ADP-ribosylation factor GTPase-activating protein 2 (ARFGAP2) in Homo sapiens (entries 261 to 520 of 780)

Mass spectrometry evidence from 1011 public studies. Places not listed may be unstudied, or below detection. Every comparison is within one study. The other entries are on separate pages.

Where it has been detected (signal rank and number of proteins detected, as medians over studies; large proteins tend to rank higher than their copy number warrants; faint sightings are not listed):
  bronchial epithelial cells [#1600 of 3600 (2 studies, 940 to 2300)]
  KYSE-270 cells [#2400 of 8300 (1 study)]
  cardiac endothelial cells [#2400 of 8400 (1 study)]
  SaOS-2 cells [#2200 of 7000 (1 study)]
  HFFF2 cells (Homo sapiens with Human betaherpesvirus 5) [#2200 of 6800 (1 study)]
  organotypic epidermis [#2200 of 6700 (1 study)]
  LNCaP AI cells [#2200 of 6700 (1 study)]
  glioblastoma cells [#2200 of 6800 (4 studies, 1400 to 2700)]
  MCF7-TR cells [#1500 of 3100 (1 study)]
  HAP1 cells [#2300 of 7100 (10 studies, middle half 1900 to 2500)]
  renal proximal tubular epithelial cells (Homo sapiens with BK polyomavirus) [#2300 of 7500 (1 study)]
  blood outgrowth endothelial cells [#2500 of 8300 (1 study)]
  coronary artery endothelial cells [#1900 of 4800 (2 studies, 1800 to 2000)]
  urothelial cells [#2300 of 7500 (1 study)]
  BEAS-2B cells [#1900 of 5100 (2 studies, 1500 to 2400)]
  LS174T cells [#1900 of 4700 (2 studies, 1700 to 2000)]
  platelets [#1600 of 3500 (4 studies, 980 to 2600)]
  renal proximal tubular epithelial cells [#2400 of 7500 (1 study)]
  kidney tubulointerstitium [#2300 of 6800 (1 study)]
  coronary artery smooth muscle cells [#1600 of 3600 (2 studies, 1600 to 1700)]
  BT-20 cells [#2100 of 6000 (2 studies, 1900 to 2300)]
  SK-N-BE(2) cells [#2200 of 6600 (2 studies, 1500 to 3000)]
  WaGa cells (Homo sapiens with Merkel cell polyomavirus) [#1800 of 4200 (1 study)]
  testis [#2100 of 5700 (1 study)]
  colorectal adenoma [#2000 of 5200 (2 studies, 1600 to 2300)]
  A375 cells [#2100 of 6000 (13 studies, middle half 1700 to 2500)]
  OCI cells [#1500 of 2900 (1 study)]
  keratinocytes [#1800 of 4100 (6 studies, 1300 to 2500)]
  HPDE cells [#1400 of 2500 (1 study)]
  A549 cells (Homo sapiens with Simian adenovirus Y25 with Severe acute respiratory syndrome coronavirus 2) [#2200 of 6400 (1 study)]
  liver endothelial cells [#2500 of 8400 (1 study)]
  iPSC-derived myoblasts [#2100 of 5700 (1 study)]
  Tig120 fibroblasts [#1600 of 3500 (1 study)]
  HL-60 cells [#2100 of 5700 (3 studies, 1600 to 2300)]
  MDA-MB-231 cells [#2000 of 5100 (27 studies, middle half 1800 to 2600)]
  iPSC-derived cardioids [#1900 of 4600 (1 study)]
  cortical plate [#1400 of 2600 (1 study)]
  HCT116 cells [#2100 of 5700 (28 studies, middle half 1900 to 2400)]
  T2 cells [#1900 of 4700 (1 study)]
  neutrophils [#1700 of 3800 (2 studies, 800 to 2600)]
  SW48 cells [#1600 of 3400 (1 study)]
  monocytes [#1600 of 3400 (2 studies, 1200 to 2000)]
  colon cancer cells [#2200 of 6100 (1 study)]
  intestinal organoid monolayers (Homo sapiens with microbial community) [#2200 of 6300 (1 study)]
  HUVEC [#2300 of 6500 (5 studies, 2100 to 2700)]
  MIA PaCa-2 cells [#2200 of 6100 (8 studies, middle half 2100 to 2500)]
  trophectoderm stem cells [#1500 of 3000 (1 study)]
  SW1710 cells [#1400 of 2500 (1 study)]
  RKO cells [#2200 of 6100 (6 studies, 1500 to 2300)]
  MelJuSo cells [#2000 of 5000 (2 studies, 1700 to 2400)]
  Huh7 cells (Homo sapiens with SARS coronavirus) [#2300 of 6500 (1 study)]
  nasal epithelium ALI culture [#1900 of 4300 (1 study)]
  Flp-In 293 cells [#2500 of 7700 (1 study)]
  naive pluripotent stem cells [#1900 of 4300 (1 study)]
  SU.86.86 cells [#2500 of 7900 (1 study)]
  THP-1 macrophages [#2000 of 4800 (8 studies, middle half 1500 to 2300)]
  HCA2 fibroblasts [#1300 of 2000 (1 study)]
  pancreatic tumor epithelium [#1600 of 3200 (1 study)]
  Caco-2 cells (Homo sapiens with Severe acute respiratory syndrome coronavirus 2) [#2000 of 5100 (4 studies, 1500 to 2100)]
  Jurkat cells [#2300 of 6500 (15 studies, middle half 1700 to 2500)]
  NCH82 cells [#1400 of 2600 (1 study)]
  AGS cells [#2100 of 5300 (3 studies, 660 to 2700)]
  UM-UC-3 cells [#1800 of 4100 (2 studies, 1800 to 1900)]
  IGROV1 cells [#2100 of 5200 (1 study)]
  A431/CCKBR cells [#1700 of 3500 (1 study)]
  lentoid bodies [#2700 of 8700 (1 study)]
  cerebral organoids [#2300 of 6500 (6 studies, 880 to 4900)]
  JSQ-3 cells [#1600 of 3300 (1 study)]
  OE33 cells [#1900 of 4600 (2 studies, 890 to 3000)]
  U251 cells [#2100 of 5400 (3 studies, 1600 to 3200)]
  U-87 MG cells [#2500 of 7400 (3 studies, 1900 to 3000)]
  22Rv1 cells [#2200 of 5600 (6 studies, 1500 to 2600)]
  WM239A cells [#2400 of 7200 (1 study)]
  bone marrow leukemic blasts [#1300 of 2200 (1 study)]
  melanoma [#2500 of 7300 (3 studies, 2200 to 2900)]
  HT-1080 cells [#2300 of 6200 (4 studies, 1500 to 2400)]
  A431 cells [#2600 of 7900 (3 studies, 2400 to 3300)]
  A549 cells (Homo sapiens with Severe acute respiratory syndrome coronavirus 2) [#2000 of 4500 (3 studies, 1300 to 2400)]
  HEK293T cells [#2200 of 5800 (34 studies, middle half 2000 to 2800)]
  MFM223 and MDA-MB-231 cells [#2400 of 6900 (1 study)]
  K029A cells [#2400 of 6600 (1 study)]
  spleen [#1700 of 3200 (1 study)]
  Merkel cell carcinoma xenograft tumor (Homo sapiens with Mus musculus) [#3000 of 11000 (1 study)]
  NT2-D1 cells [#2000 of 4800 (1 study)]
  nasal epithelium ALI culture (Homo sapiens with Severe acute respiratory syndrome coronavirus 2) [#1900 of 4300 (1 study)]
  Purkinje cells [#1700 of 3400 (1 study)]
  skeletal muscle myotubes [#1800 of 3600 (1 study)]
  HCC1937 cells [#1900 of 4100 (1 study)]
  N/TERT keratinocytes [#2000 of 4700 (1 study)]
  differentiated neural progenitor cells [#2300 of 5900 (1 study)]
  pancreatic duct-like organoids [#2100 of 5200 (2 studies, 1600 to 2600)]
  U2OS cells [#2100 of 5200 (18 studies, middle half 1800 to 2400)]
  colon [#2000 of 4400 (5 studies, 870 to 2800)]
  cardiac microtissue [#1700 of 3300 (1 study)]
  Calu-3 cells [#2600 of 7400 (2 studies, 2500 to 2600)]
  pancreatic β-like cell spheroids [#1400 of 2400 (1 study)]
  CD3+ T cells [#1700 of 3100 (1 study)]
  mature monocyte-derived dendritic cells (Homo sapiens with human herpesvirus 1) [#1800 of 3800 (1 study)]
  bronchial epithelial cells (Homo sapiens with Severe acute respiratory syndrome-related coronavirus) [#2200 of 5400 (1 study)]
  iPSC-derived astrocytes [#2500 of 6900 (3 studies, 1500 to 3200)]
  monocyte-derived macrophages [#2300 of 5700 (6 studies, 1800 to 3000)]
  pleura [#2200 of 5500 (1 study)]
  memory T cells [#2200 of 5500 (1 study)]
  JHOC-5 cells [#2500 of 6900 (2 studies, 2000 to 2900)]
  HepG2 cells [#2400 of 6300 (18 studies, middle half 1800 to 2600)]
  DLD-1 cells [#2000 of 4600 (7 studies, 1800 to 2200)]
  DAOY cells [#2300 of 5900 (2 studies, 1800 to 2900)]
  dental pulp stem cells [#2000 of 4400 (1 study)]
  induced pluripotent stem cells [#2600 of 7700 (15 studies, middle half 2100 to 2900)]
  AML cells [#2300 of 5800 (4 studies, 1800 to 3400)]
  skin tumor [#2400 of 6500 (1 study)]
  left ventricle [#2400 of 6100 (2 studies, 1900 to 2900)]
  IMR-90 cells [#2600 of 7500 (1 study)]
  PSN1 cells [#2900 of 8900 (1 study)]
  epidermis of skin equivalent [#1800 of 3700 (1 study)]
  glioma stem cells [#2800 of 8500 (2 studies, 2300 to 3300)]
  cerebellum [#1700 of 3300 (1 study)]
  skin fibroblasts [#2000 of 4300 (8 studies, middle half 1600 to 2400)]
  OE19 cells [#1700 of 3200 (1 study)]
  naive T cells [#2200 of 5400 (1 study)]
  SK-MEL-2 cells [#2500 of 6600 (1 study)]
  HPAC cells [#2400 of 6100 (1 study)]
  SiHa cells (Homo sapiens with Human papillomavirus type 16) [#1900 of 3900 (1 study)]
  pancreatic cancer cells [#2600 of 7000 (2 studies, 2400 to 2700)]
  H1299 cells [#2700 of 7500 (2 studies, 2600 to 2700)]
  MKL-1 cells (Homo sapiens with Merkel cell polyomavirus) [#1900 of 3900 (1 study)]
  iPS cells [#1900 of 3800 (4 studies, 1600 to 2100)]
  fibroblasts (Homo sapiens with Murine respirovirus) [#2700 of 7300 (1 study)]
  stratum corneum [#1900 of 3500 (1 study)]
  placenta barrier model [#2600 of 7000 (1 study)]
  kidney [#2100 of 4500 (3 studies, 1500 to 3200)]
  valve interstitial cells [#2700 of 7600 (1 study)]
  iPSC-derived podocytes [#1800 of 3400 (1 study)]
  NB4 cells [#2200 of 4900 (2 studies, 1700 to 2600)]
  lung tumor [#2200 of 5100 (4 studies, 1900 to 3200)]
  LX-2 cells [#2700 of 7300 (2 studies, 2200 to 3200)]
  stem cell-derived cardiomyocyte aggregates [#2000 of 4000 (1 study)]
  EA.hy926 cells [#2800 of 7900 (2 studies, 2100 to 3500)]
  KGN cells [#2000 of 4100 (3 studies, 1900 to 2200)]
  vertebra [#2400 of 5700 (1 study)]
  temporal cortex [#2200 of 4800 (2 studies, 2100 to 2200)]
  fibroblasts (Homo sapiens with human cytomegalovirus) [#2600 of 6600 (1 study)]
  ovarian carcinoma [#2100 of 4400 (1 study)]
  SK-MEL-28 cells [#3300 of 11000 (1 study)]
  right atrium [#2300 of 5200 (2 studies, 1700 to 2800)]
  liver [#2200 of 4800 (16 studies, middle half 1800 to 2500)]
  AC16 cells (Homo sapiens with Severe acute respiratory syndrome coronavirus 2) [#2100 of 4400 (1 study)]
  prostate cancer organoids [#2700 of 7100 (1 study)]
  Hep3B2.1-7 cells [#2600 of 6600 (1 study)]
  A375R cells [#2400 of 5600 (1 study)]
  HEK293 cells [#2600 of 6800 (35 studies, middle half 1700 to 3400)]
  monocyte-derived mature dendritic cells (Homo sapiens with Human alphaherpesvirus 1) [#2000 of 3900 (1 study)]
  bronchial epithelial cells (Homo sapiens with Severe acute respiratory syndrome coronavirus 2) [#2300 of 5400 (1 study)]
  pheochromocytoma cells [#1900 of 3600 (1 study)]
  iPSC-derived macrophages [#2200 of 4500 (4 studies, 1500 to 2500)]
  regulatory T cells [#1800 of 3100 (1 study)]
  iPSC-derived microglia [#2600 of 6700 (2 studies, 1600 to 3700)]
  THP-1 macrophages (Homo sapiens with Vaccinia virus) [#2700 of 7200 (1 study)]
  RPE1 cells [#2000 of 3800 (4 studies, 1400 to 2400)]
  T-REx-293 cells [#2700 of 7100 (2 studies, 2400 to 3000)]
  MO3.13 cells [#1800 of 3200 (1 study)]
  conventional CD4+ T cells [#1800 of 3000 (1 study)]
  fibroblasts [#2700 of 7000 (4 studies, 2200 to 3600)]
  NCI-H1650 cells [#1900 of 3300 (1 study)]
  A549 cells [#2600 of 6500 (24 studies, middle half 2100 to 3000)]
  RD cells [#2900 of 7700 (2 studies, 2500 to 3200)]
  brainstem organoids [#1800 of 3000 (1 study)]
  VM-Cub-1 cells [#1600 of 2400 (1 study)]
  A1847 cells [#2200 of 4400 (1 study)]
  dentate gyrus [#2300 of 4900 (1 study)]
  PeTa cells [#2000 of 3700 (1 study)]
  iPSC-derived cortical neurons [#2400 of 5500 (2 studies, 1400 to 3400)]
  hippocampal graft (Homo sapiens with Mus musculus) [#2900 of 7600 (1 study)]
  KM12SM cells [#2700 of 6700 (1 study)]
  MEL202 R625G-DEG cells [#2900 of 7900 (1 study)]
  synovial fibroblasts [#2500 of 6000 (1 study)]
  iPSC-derived cardiac cells [#2700 of 6800 (1 study)]
  H441 cells [#2900 of 7700 (2 studies, 2700 to 3100)]
  LOUCY cells [#2000 of 3600 (1 study)]
  OECM-1 cells [#2700 of 6700 (1 study)]
  SH-SY5Y cells [#2900 of 7500 (12 studies, middle half 2300 to 3100)]
  CD8+ T cell clones [#1800 of 2800 (1 study)]
  skin [#2200 of 4200 (4 studies, 1300 to 2600)]
  KM12C cells [#2700 of 6800 (1 study)]
  CD34+ bone marrow cells [#2100 of 4100 (1 study)]
  iPSC-derived cardiomyocyte differentiation culture [#2200 of 4400 (1 study)]
  myoblasts [#1900 of 3400 (1 study)]
  hippocampus [#2200 of 4200 (3 studies, 980 to 2200)]
  umbilical vein endothelial cells [#2600 of 5900 (3 studies, 2100 to 2900)]
  QH cells [#2000 of 3500 (1 study)]
  macrophages [#2100 of 3900 (1 study)]
  monocyte-derived mature dendritic cells (Homo sapiens with Human alphaherpesvirus 2) [#2100 of 3900 (1 study)]
  CD8+ CAR-T cells [#2700 of 6400 (1 study)]
  A549 cells (Homo sapiens with Influenza B virus) [#2500 of 5300 (1 study)]
  Expi293F cells [#2000 of 3400 (1 study)]
  brain [#2400 of 4900 (4 studies, 1800 to 2800)]
  aortic smooth muscle cells [#2400 of 5300 (1 study)]
  bone marrow mesenchymal stromal cells [#2600 of 5800 (1 study)]
  C-28/I2 cells [#2100 of 3800 (1 study)]
  TEX cells [#2800 of 6800 (1 study)]
  glioblastoma tumor [#1900 of 3100 (1 study)]
  Hs 766T cells [#1800 of 2700 (1 study)]
  jejunal enteroids [#2800 of 6700 (1 study)]
  liver metastasis [#2900 of 7000 (1 study)]
  cortical organoids [#2400 of 4900 (4 studies, 2300 to 2600)]
  SK-MEL-239 cells [#2400 of 4700 (1 study)]
  esophageal epithelium [#1700 of 2500 (1 study)]
  premotor cortex [#2100 of 3700 (1 study)]
  UPMM2 cells [#1900 of 3000 (1 study)]
  PNT1A cells [#2500 of 5300 (1 study)]
  A549 cells (Homo sapiens with Influenza A virus) [#2900 of 7100 (4 studies, 2600 to 3300)]
  ARPE-19 cells [#2800 of 6600 (2 studies)]
  kidney organoids [#2100 of 3800 (2 studies, 2100 to 2200)]
  epithelium overlying fibroblastic foci [#1700 of 2500 (1 study)]
  adipocytes [#1900 of 3000 (1 study)]
  NCI-H660 cells [#3400 of 9500 (1 study)]
  RPTEC/TERT1 cells [#2200 of 4000 (1 study)]
  blood platelets [#2100 of 3700 (2 studies, 1600 to 2600)]
  neural stem cell spheroids [#1800 of 2600 (1 study)]
  soleus muscle [#2400 of 4700 (2 studies, 1900 to 2900)]
  PEER cells [#2000 of 3400 (1 study)]
  Panc-1 cells [#2800 of 6600 (5 studies, 2800 to 3400)]
  astrocytes [#2200 of 4000 (3 studies, 1600 to 2800)]
  frontal lobe [#1900 of 2900 (1 study)]
  cardiac fibroblasts [#2200 of 3900 (1 study)]
  dermal fibroblasts [#2700 of 5700 (8 studies, middle half 1900 to 2900)]
  SQ20B cells [#2000 of 3200 (1 study)]
  CD8+ T cells [#1800 of 2600 (1 study)]
  endothelial cells [#2300 of 4300 (1 study)]
  peripheral blood leukemia cells [#2700 of 5600 (3 studies, 2600 to 2700)]
  MOLT-16 cells [#2100 of 3400 (1 study)]
  THP-1 cells (Homo sapiens with Semliki Forest virus) [#2500 of 4900 (1 study)]
  peripheral blood leukocytes [#2300 of 4100 (1 study)]
  myoblasts (Homo sapiens with Zika virus) [#2000 of 3300 (1 study)]
  LGG275 astrocytoma cells [#2600 of 5300 (1 study)]
  ERα-CALUX cells [#2500 of 4700 (1 study)]
  A549-ACE2 cells (Homo sapiens with Severe acute respiratory syndrome coronavirus 2) [#2700 of 5700 (3 studies, 1400 to 2800)]
  hepatocyte spheroids [#2100 of 3400 (2 studies, 1800 to 2400)]
  ileum [#2200 of 3500 (1 study)]
  UPMM3 cells [#2100 of 3200 (1 study)]
  MEG-01 cells [#3100 of 7300 (2 studies)]
  Mast97 cells [#3400 of 8700 (1 study)]
  DU145 cells [#2900 of 6200 (2 studies, 2400 to 3400)]
  HPB-ALL cells [#2100 of 3200 (1 study)]
  ALL-SIL cells [#2100 of 3300 (1 study)]
  GAMG cells [#3100 of 7000 (2 studies, 2200 to 3900)]
  hepatocytes [#2300 of 4100 (7 studies, 1800 to 3100)]
  pancreatic ductal adenocarcinoma xenograft (Homo sapiens with Mus musculus) [#1900 of 2800 (1 study)]
  LPS141 cells [#3000 of 6600 (1 study)]
  jejunal mucosa [#2900 of 6400 (1 study)]
  iPSC-derived endothelial cells [#3000 of 6700 (1 study)]
  jejunal enterocytes [#2900 of 6200 (1 study)]
  astrocytes (Homo sapiens with Severe acute respiratory syndrome coronavirus 2) [#2700 of 5600 (1 study)]
  mature monocyte-derived dendritic cells (Homo sapiens with human herpesvirus 2) [#2300 of 3800 (1 study)]
  A549-ACE2 cells [#2800 of 5700 (3 studies, 1500 to 2900)]
  SNU-423 cells [#3000 of 6600 (1 study)]
  Caki-1 cells [#2100 of 3400 (1 study)]
  granulosa cells [#2600 of 5200 (2 studies, 2300 to 3000)]
  nasal mucosa [#2300 of 4000 (1 study)]
  cardiac organoids [#2700 of 5200 (2 studies, 2400 to 3000)]